Protein changes in a Staphylococcus aureus USA300 Stk1 (PknB) transposon mutant

The proteome of a S. aureus USA300 JE2 mutant with a transposon in pknB was compared with a control mutant disrupted in the unrelated sdrE gene. Both were grown overnight in Todd Hewitt broth. pknB encodes Stk1, a membrane Ser/Thr kinase that senses cell wall fragments and modulates cell wall metabolism, virulence and antibiotic resistance partly by phosphorylating two-component response regulators.

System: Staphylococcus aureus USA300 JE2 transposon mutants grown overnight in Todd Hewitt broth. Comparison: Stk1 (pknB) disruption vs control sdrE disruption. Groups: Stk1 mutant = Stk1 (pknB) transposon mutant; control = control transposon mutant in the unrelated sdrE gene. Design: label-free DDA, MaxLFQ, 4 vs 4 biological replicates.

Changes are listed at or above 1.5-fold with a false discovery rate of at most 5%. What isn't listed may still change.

Of 1351 proteins compared, 83 were higher and 33 lower in “Stk1 mutant” than in “control”.

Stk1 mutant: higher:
- Large-conductance mechanosensitive channel (mscL)	8.3×
- General stress protein 20U (dps)	2.7×
- Glycine betaine aldehyde dehydrogenase (betB)	2.6×
- ABC transporter, ATP-binding protein (SAUSA300_2103)	2.5×
- Oxygen-dependent choline dehydrogenase (betA)	2.5×
- Putative membrane protein (SAUSA300_2030)	2.4×
- Putative lipoprotein (SAUSA300_1106)	2.4×
- DNA-binding response regulator, KdpE (kdpE)	2.4×
- Aldo/keto reductase family protein (SAUSA300_2159)	2.4×
- D-lactate dehydrogenase (ddh)	2.3×
- Sensor histidine kinase, KdpD (kdpD)	2.3×
- Arginase (rocF)	2.3×
- Uncharacterized protein (SAUSA300_2086)	2.3×
- Penicillin-binding protein 2 (mecA)	2.1×
- UPF0340 protein SAUSA300_2068 (SAUSA300_2068)	2.1×
- RNA polymerase sigma factor (rpoF)	2.1×
- Uncharacterized protein (SAUSA300_0274)	2.1×
- YbbR-like domain-containing protein (SAUSA300_2112)	2.1×
- Peptidase M20 domain-containing protein 2 (SAUSA300_2087)	2.1×
- Schlafen AlbA-2 domain-containing protein (SAUSA300_0042)	2×
- Lytic regulatory protein (SAUSA300_2100)	2×
- D-alanine--D-alanine ligase (ddl)	2×
- ATP synthase epsilon chain (atpC)	2×
- YwpF protein (SAUSA300_2053)	2×
- Glycine betaine/carnitine/choline ABC transporter ATP-binding protein (opuCa)	2×
- Putative aldehyde dehydrogenase (SAUSA300_2076)	2×
- Glycine betaine/carnitine/choline ABC transporter (opuCc)	2×
- Diadenylate cyclase (dacA)	1.9×
- Purine nucleoside phosphorylase DeoD-type (deoD)	1.9×
- Haloacid dehalogenase-like hydrolase (SAUSA300_2102)	1.9×
- Transcription termination factor Rho (rho)	1.9×
- Respiratory nitrate reductase, alpha subunit (SAUSA300_2343)	1.9×
- Acetyltransferase, GNAT family (SAUSA300_2083)	1.9×
- Acyl-CoA synthetase FadE (fadE)	1.9×
- 3-hydroxyacyl-CoA dehydrogenase (SAUSA300_0226)	1.8×
- Membrane protein insertase YidC (yidC)	1.8×
- Fructose bisphosphate aldolase (fba)	1.8×
- Putative acyl-CoA acetyltransferase FadA (SAUSA300_0225)	1.8×
- Alanine racemase (alr)	1.8×
- Pyrimidine-nucleoside phosphorylase (pdp)	1.8×
- S1 RNA binding domain protein (SAUSA300_2021)	1.8×
- ATP synthase subunit beta (atpD)	1.8×
- ATP synthase subunit b (atpF)	1.8×
- PhnB-like domain-containing protein (SAUSA300_2529)	1.8×
- Phosphoglucosamine mutase (glmM)	1.8×
- UDP-N-acetylmuramoyl-tripeptide--D-alanyl-D-alanine ligase (murF)	1.8×
- Uracil phosphoribosyltransferase (upp)	1.8×
- NAD(P)-binding domain-containing protein (SAUSA300_2097)	1.8×
- Serine hydroxymethyltransferase (glyA)	1.8×
- Glutamine--fructose-6-phosphate aminotransferase [isomerizing] (glmS)	1.8×
- UDP-N-acetylglucosamine 1-carboxyvinyltransferase (murA)	1.8×
- Copper-sensing transcriptional repressor CsoR (SAUSA300_2043)	1.8×
- SAP domain protein (SAUSA300_2101)	1.7×
- DUF2750 domain-containing protein (SAUSA300_2085)	1.7×
- HD domain protein (SAUSA300_2045)	1.7×
- ATP synthase subunit delta (atpH)	1.7×
- Acyl-CoA dehydrogenase FadD (fadD)	1.7×
- DUF805 domain-containing protein (SAUSA300_2289)	1.7×
- MaoC-like domain-containing protein (SAUSA300_0031)	1.7×
- EVE domain-containing protein (SAUSA300_2094)	1.7×
- Acetyl-coenzyme A synthetase (acsA)	1.7×
- Threonylcarbamoyl-AMP synthase (SAUSA300_2070)	1.7×
- Alpha-acetolactate synthase (alsS)	1.7×
- Anti-sigma factor antagonist (rsbV)	1.7×
- Riboflavin biosynthesis protein RibD (ribD)	1.7×
- DUF4352 domain-containing protein (SAUSA300_1740)	1.7×
- ATP synthase gamma chain (atpG)	1.7×
- S-ribosylhomocysteine lyase (luxS)	1.6×
- Serine-protein kinase RsbW (rsbW)	1.6×
- 3-hydroxyacyl-[acyl-carrier-protein] dehydratase FabZ (fabZ)	1.6×
- Phosphate-binding protein PstS (pstS)	1.6×
- Cystathionine gamma-synthase (metB)	1.6×
- ATP synthase subunit alpha (atpA)	1.6×
- Holo-[acyl-carrier-protein] synthase (acpS)	1.6×
- Lipoteichoic acid synthase (ltaS)	1.6×
- UPF0358 protein SAUSA300_1012 (SAUSA300_1012)	1.6×
- UDP-N-acetylglucosamine 2-epimerase (SAUSA300_2065)	1.6×
- NADPH-dependent oxidoreductase (nfrA)	1.5×
- Glutamyl-tRNA reductase (hemA)	1.5×
- Mannitol-1-phosphate 5-dehydrogenase (mtlD)	1.5×
- Sigma-B regulation protein (rsbU)	1.5×
- Na/Pi cotransporter family protein (SAUSA300_0107)	1.5×
- Citrate synthase (gltA)	1.5×

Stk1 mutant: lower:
- Phenol-soluble modulin alpha 1 peptide (psmA1/psmA2)	7.5×
- 65 kDa membrane protein (HMPREF0776_0101)	5.3×
- FMN-dependent NADH:quinone oxidoreductase (azoR)	3.4×
- Nitroreductase family protein (SAUSA300_1986)	2.9×
- ABC transporter, ATP-binding protein (SAUSA300_2453)	2.4×
- N-acetylmuramoyl-L-alanine amidase domain protein (SAUSA300_2579)	2.4×
- Lipoyl synthase (lipA)	2.4×
- PTS system, mannitol specific IIBC component (mtlF)	2.3×
- Staphopain A (SAUSA300_1890)	2×
- Putative lipoprotein (SAUSA300_0079)	2×
- Probable nitronate monooxygenase (SAUSA300_0825)	2×
- Extracellular matrix protein-binding protein emp (emp)	2×
- Copper chaperone CopZ (copZ)	1.9×
- Chaperone protein ClpB (clpB)	1.9×
- Probable copper-transporting P-type ATPase B (copB)	1.8×
- Putative lipoprotein (SAUSA300_0693)	1.8×
- Glyoxalase family protein (SAUSA300_2461)	1.8×
- DUF2188 domain-containing protein (SAUSA300_2447)	1.8×
- Heat-inducible transcription repressor HrcA (hrcA)	1.8×
- DoxX family protein (SAUSA300_0692)	1.7×
- Carboxylic ester hydrolase (pnbA)	1.6×
- Immunoglobulin-binding protein Sbi (sbi)	1.6×
- HIT family protein (SAUSA300_1787)	1.6×
- Core domain-containing protein (SAUSA300_0843)	1.6×
- PTS system MurNAc-GlcNAc-specific EIIBC component (murP)	1.6×
- NADH-dependent FMN reductase (SAUSA300_0340)	1.5×
- Copper-exporting P-type ATPase (copA)	1.5×
- ATP-dependent Clp protease ATP-binding subunit ClpC (clpC)	1.5×
- Transcriptional regulator MraZ (mraZ)	1.5×
- tRNA-2-methylthio-N(6)-dimethylallyladenosine synthase (miaB)	1.5×
- Peroxide-responsive repressor PerR (perR)	1.5×
- Putative NAD(P)H nitroreductase SAUSA300_2462 (SAUSA300_2462)	1.5×

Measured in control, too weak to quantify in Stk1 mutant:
- Protein kinase (pknB)	4/4 replicates

Proteins for glycine betaine synthesis and uptake (BetA, BetB, OpuCa, OpuCc), the Kdp potassium system (KdpD, KdpE) and the mechanosensitive channel MscL are higher in the Stk1 mutant, which points to an osmotic stress-like response. Phenol-soluble modulin alpha and staphopain A are lower, while the methicillin resistance protein MecA is higher. Both strains are single mutants from a transposon library, so secondary mutations may contribute.